Sus scrofa IRGQ (Immunity related GTPase Q)

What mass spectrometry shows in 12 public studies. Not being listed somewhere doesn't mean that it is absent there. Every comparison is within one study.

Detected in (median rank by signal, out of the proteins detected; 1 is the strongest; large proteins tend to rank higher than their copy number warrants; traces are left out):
• cerebral cortex; rank 1200 of 4600 (1 study)
• pancreas; rank 1800 of 6500 (2 studies, 1300 to 2200)
• caudate nucleus; rank 1700 of 5100 (1 study)
• ileum; rank 1500 of 3300 (1 study)
• fermented sausage (Sus scrofa with Lactococcus lactis); rank 1200 of 1900 (1 study)
• cecum; rank 1800 of 3500 (1 study)
• heart left ventricle; rank 1900 of 3500 (1 study)
• pancreatic ductal organoids; rank 3000 of 8300 (1 study)
• distal colon; rank 1900 of 3200 (1 study)
• granulosa cells; rank 2400 of 4300 (1 study)
• left atrium; rank 2800 of 5200 (1 study)
• left ventricle; rank 2800 of 5000 (1 study)
• jejunum; rank 2400 of 3500 (1 study)
• endometrium; rank 3000 of 5100 (1 study)
• right atrium; rank 3100 of 5200 (1 study)
• longissimus dorsi muscle; rank 3100 of 5100 (1 study)
• right ventricle; rank 3400 of 5000 (1 study)
• liver; rank 3600 of 5600 (1 study)